Title: LAMC1 Laminin subunit gamma 1, Bos taurus

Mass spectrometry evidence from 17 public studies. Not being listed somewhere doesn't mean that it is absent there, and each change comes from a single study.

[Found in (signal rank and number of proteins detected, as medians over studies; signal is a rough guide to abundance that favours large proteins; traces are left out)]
* anterior pituitary  no. 94 of 3800 (1 study)
* rumen epithelium  no. 230 of 3000 (1 study)
* testis  no. 290 of 4400 (1 study)
* skeletal muscle  no. 220 of 940 (1 study)
* arcuate nucleus  no. 490 of 4300 (1 study)
* longissimus thoracis muscle  no. 270 of 600 (1 study)
* corpus luteum  no. 460 of 1700 (1 study)
* cumulus cells  no. 610 of 2100 (1 study)
* MDBK cells (Bos taurus with Caprine alphaherpesvirus 1)  no. 810 of 3100 (1 study)
* MDBK cells  no. 820 of 3100 (1 study)
* submandibular gland  no. 1000 of 3100 (1 study)
* myoblasts  no. 1300 of 4800 (1 study)
* blastocyst  no. 1100 of 2000 (1 study)
* kidney  no. 2000 of 5200 (1 study)
* granulosa cells  no. 1800 of 4100 (1 study)

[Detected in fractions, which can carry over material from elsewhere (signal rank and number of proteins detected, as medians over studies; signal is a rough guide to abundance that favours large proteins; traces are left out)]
* oviduct, decellularized extracellular matrix  no. 83 of 2500 (1 study)
* ovarian medulla, decellularized extracellular matrix  no. 95 of 2200 (1 study)
* ovarian cortex, decellularized extracellular matrix  no. 120 of 1900 (1 study)
* endometrium, decellularized extracellular matrix  no. 160 of 1900 (1 study)
* heart, mitochondria  no. 460 of 3500 (1 study)

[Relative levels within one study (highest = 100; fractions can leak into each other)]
* oviduct decellularized extracellular matrix 100, ovarian medulla decellularized extracellular matrix 92, ovarian cortex decellularized extracellular matrix 69, endometrium decellularized extracellular matrix 39

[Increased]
* TNFα/IL-6/sIL-6R cytokines vs untreated [culture medium of knee articular cartilage explants from 1-2-week-old calves]: 2.9-fold (n=3)
* injury plus cytokines vs untreated [culture medium of knee articular cartilage explants from 1-2-week-old calves]: 5.7-fold (n=3)
* estrous cycle day >18 vs day 13-17 (regression) [corpus luteum of German Fleckvieh dairy cows]: 3.1-fold (n=8)

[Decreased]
* pregnancy month >7 vs month 1-2 [corpus luteum of German Fleckvieh dairy cows]: 3.2-fold (n=8)

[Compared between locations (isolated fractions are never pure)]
* endometrium vs oviduct [Bos taurus decellularized extracellular matrix]: 2.5-fold lower (n=10)